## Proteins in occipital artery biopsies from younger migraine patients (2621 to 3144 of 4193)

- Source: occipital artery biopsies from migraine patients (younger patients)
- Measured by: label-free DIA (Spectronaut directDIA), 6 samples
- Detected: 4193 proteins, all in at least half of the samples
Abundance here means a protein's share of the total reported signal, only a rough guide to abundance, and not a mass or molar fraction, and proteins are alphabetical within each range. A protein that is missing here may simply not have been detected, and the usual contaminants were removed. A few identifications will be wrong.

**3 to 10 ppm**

- A0A0A0MRV4 – Prostamide/prostaglandin F synthase
- A0A6I8PIV6 – Adhesion G protein-coupled receptor L2
- A0A7P0MRI8 – 1-phosphatidylinositol 4,5-bisphosphate phosphodiesterase
- A0A8I5KWQ7 – FERM domain-containing protein
- ABCA9
- ABCC9
- ABCD3
- ABHD14B
- ABHD5
- ABLIM1
- ACACA
- ACAD10
- ACAT2
- ACE
- ACOX3
- ACSL4
- ACTN3
- ACVR1
- ADAM17
- ADCY5
- AGMAT
- AGPAT3
- AHCYL2
- AHNAK2
- AHSA1
- AIF1L
- AIMP1
- ALDH16A1
- ALDH1A2
- ALDH3B1
- ALG10
- ALG11
- ALG9
- ANG
- ANKRD13A
- ANTXR2
- AOX1
- APOC4
- ARG1
- ARHGAP6
- ARHGEF17
- ARMC8
- ASMTL
- ASS1
- ATG9A
- ATP11B
- ATP11C
- ATP1B4
- ATP2C1
- ATP6V0A2
- ATP6V1H
- ATP9A
- ATRN
- AVIL
- B3GALT6
- B3GAT3
- B4GALT1
- BAG3
- BCL2L13
- BDH2
- BROX
- BTD
- BTF3L4
- C7
- CACNA2D2
- CAD
- CADM3
- CASS4
- CBL
- CCDC51
- CCDC93
- CCN2
- CCNY
- CDC42BPA
- CDK5RAP3
- CFI
- CHGB
- CHIT1
- CHUK
- CKMT1A
- CLCC1
- CLDN5
- CLEC3B
- CLIP1
- CMBL
- CMIP
- CMTM5
- CNOT1
- CNRIP1
- CNTN1
- COA1
- COL4A5
- COLEC12
- COPE
- COPZ1
- COQ7
- COX11
- CPPED1
- CRELD2
- CRIP1
- CSNK1G3
- CSNK2A2
- CTBP1
- CTNND1
- CTPS2
- CYP7B1
- DAB2
- DDRGK1
- DDX39B
- DDX60
- DEGS1
- DGUOK
- DHX15
- DHX30
- DIAPH2
- DIP2C
- DLG1
- DMAC2
- DNASE2
- DNM1
- DNM3
- DOCK10
- DOCK8
- DPP3
- DPY19L3
- DRG2
- DUSP3
- ECHDC3
- ECPAS
- EEF1A2
- EIF2B1
- EIF2S2
- EIF2S3/EIF2S3B
- EIF3D
- EIF3I
- EIF3L
- EIF4A2
- ELOB
- ELP3
- EMC3
- EML3
- EML4
- ENG
- ENOPH1
- EPB41L1
- EPS8
- ERGIC3
- EXOC1
- EXOC3L4
- EXOC4
- EXOC6B
- FAAH
- FAM120A
- FAM162B
- FAM177A1
- FAM98B
- FARSB
- FASTKD2
- FBP2
- FCGR3A
- FCGRT
- FGF2
- FKBP10
- FKBP11
- FLAD1
- FMNL3
- FUCA2
- FUNDC1
- FUS/TAF15
- FUT11
- FXR1
- FYCO1
- G3BP1
- GAB1
- GALK1
- GALM
- GALNS
- GAS6
- GATB
- GBP2
- GET1-SH3BGR
- GFER
- GGCT
- GLCE
- GLT8D1
- GLYR1
- GMFB
- GMPPB
- GMPR
- GNAI3
- GNPAT
- GNPDA1
- GNPDA2
- GP6
- GRK2
- GRK6
- GSPT1
- GSTM5
- GSTT1
- GTPBP10
- GYPA
- GYPC
- HACL1
- HBQ1
- HDAC1/HDAC2
- HMOX2
- HNRNPA1
- HNRNPH1
- HNRNPM
- HNRNPR
- HOOK3
- HSPA4L
- ICAM2
- IGFBP5
- IGHD
- IGHG4
- IGLV3-19
- IGLV3-21
- IKBKB
- IL6ST
- IPO9
- ISCU
- ISLR
- JAK2
- KALRN
- KBTBD11
- KIAA0513
- KLKB1
- KTN1
- L1CAM
- LACTB2
- LARS1
- LGI1
- LGI2
- LIMA1
- LMCD1
- LMF2
- LPGAT1
- LRP1B
- LRRFIP1
- LSM3
- LTBP1
- LTBP2
- MAN2B1
- MAN2B2
- MAN2C1
- MAP2K2
- MAP3K20
- MAP6
- MAPK14
- MARCHF5
- MARS2
- MATN2
- MCEMP1
- MCTS1
- ME1
- METAP1
- MFN2
- MGAM
- MON2
- MRPL18
- MRPS11
- MRPS12
- MRPS24
- MRPS30
- MTFP1
- MTHFD1L
- MTM1
- MXRA8
- MYCBP2
- MYCT1
- MYH8
- MYO18A
- MYO1E
- MYO5A
- MYO6
- MYO9B
- MYOM3
- NAGLU
- NCAM1
- NCKIPSD
- NDST1
- NEFL
- NEFM
- NEK9
- NES
- NFASC
- NFIX
- NFKB1
- NHERF2
- NIBAN2
- NNMT
- NOP56
- NOTCH2
- NPEPL1
- NQO2
- NRP1
- NT5C3A
- NUDT6
- NUP210
- NXN
- OGA
- OLFM4
- OPTN
- OSBPL8
- P4HA2
- PABPC4
- PACS1
- PADI2
- PALM2AKAP2
- PANK4
- PARL
- PARP4
- PCBD1
- PCDH1
- PDZD8
- PECR
- PEX14
- PFAS
- PFDN5
- PGAM2
- PGS1
- PHKB
- PHLDB1
- PHPT1
- PIGS
- PIGU
- PIN1
- PITHD1
- PKD2
- PKLR
- PLBD1
- PLBD2
- PLCG2
- PLP1
- PLVAP
- PLXNA1
- PON1
- PPFIBP1
- PPL
- PPM1B
- PPP1R14A
- PPP1R9B
- PPP2R2A
- PPP2R5A
- PPP3CB
- PPP3CC
- PPP6C
- PPP6R3
- PRKAA2
- PRPS1
- PRSS23
- PRUNE1
- PSMD4
- PSMG1
- PTDSS1
- PTPN23
- PTPRM
- PTPRS
- PTPRU
- PTRH1
- PTX3
- PURB
- PXDN
- QTRT1
- RAB12
- RAB1A
- RAB22A
- RAB33A
- RAB35
- RAB3C
- RAB3D
- RAB3GAP1
- RAB3GAP2
- RAB8B
- RABGAP1
- RAP1GDS1
- RARRES2
- RASA4
- RBP4
- REEP3
- RELA
- RGS10
- RHOB
- RPL24
- RPL26
- RPL3
- RPL36
- RPL9
- RPS17
- RPS27L
- RPS5
- RPS6KA3
- RTL8C
- RYR1
- RYR2
- S100B
- S1PR2
- S1PR3
- SART3
- SCAMP1
- SCAMP2
- SCARA5
- SCFD2
- SCO2
- SDF2L1
- SEC24C
- SEC63
- SELENOO
- SELENOP
- SEPTIN5
- SERINC1
- SERPINA10
- SET
- SF3B1
- SF3B3
- SFXN4
- SFXN5
- SH3GLB1
- SH3PXD2B
- SIRPA
- SKIC3
- SLC16A7
- SLC25A35
- SLC25A40
- SLC25A52/SLC25A51
- SLC27A1
- SLC4A2
- SLC6A6
- SLC8A1
- SLC9A6
- SLFN14
- SMAD2
- SMARCA5
- SMPD1
- SNAPIN
- SNRNP200
- SNRPB/SNRPN
- SNRPD2
- SNX33
- SPTLC1
- STAB1
- STAM
- STAT1
- STBD1
- STK24
- STK3
- STON2
- STRAP
- STRN3
- STS
- STX2
- STX8
- SVIL
- SVIP
- SYNE1
- SYNGR3
- SYNJ2BP-COX16
- TAB1
- TAMM41
- TBC1D1
- TBCB
- TCIRG1
- TECR
- TEFM
- TES
- TESC
- TIMM10B
- TIMP2
- TK2
- TKFC
- TLR3
- TMEM245
- TMEM38A
- TMEM63B
- TMOD2
- TMPO
- TNFAIP8
- TNKS1BP1
- TOLLIP
- TP53I3
- TPBG
- TPRG1L
- TPST2
- TRABD2B
- TRADD
- TRAPPC1
- TRAPPC4
- TRAPPC9
- TRIM21
- TRIOBP
- TRMT112
- TRMU
- TRPC6
- TSNAX
- TTC19
- TTC38
- TTC39B
- TTLL12
- TUBGCP2
- TWF1
- UBA2
- UBE2Z
- UFC1
- UFD1
- UNC93B1
- USP15
- USP24
- USP39
- USP47
- VAC14
- VAT1L
- VNN1
- VPS36
- VPS4B
- WDR26
- WDR48
- WLS
- XPNPEP2
- YES1
- YME1L1
- YTHDC2
- ZC3HAV1
- ZDHHC20